## EGK_08321 (Vitronectin), Macaca mulatta [G7NGJ1]

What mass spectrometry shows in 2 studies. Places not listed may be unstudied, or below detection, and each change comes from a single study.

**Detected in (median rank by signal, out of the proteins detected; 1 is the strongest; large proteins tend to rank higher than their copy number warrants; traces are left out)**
  facial skin	rank 680 of 3400 (1 study)
  skin of back	rank 870 of 5300 (1 study)
  adrenal gland	rank 1100 of 7100 (1 study)
  pituitary gland	rank 1200 of 7200 (1 study)

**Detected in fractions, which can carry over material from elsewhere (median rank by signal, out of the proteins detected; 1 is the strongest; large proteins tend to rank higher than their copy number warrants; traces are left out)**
  blood plasma, depleted of abundant proteins	rank 35 of 300 (1 study)

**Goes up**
  elderly (23-27 years) vs juvenile (3 years) — aortic arch of female rhesus macaques — 7.7× (n=4)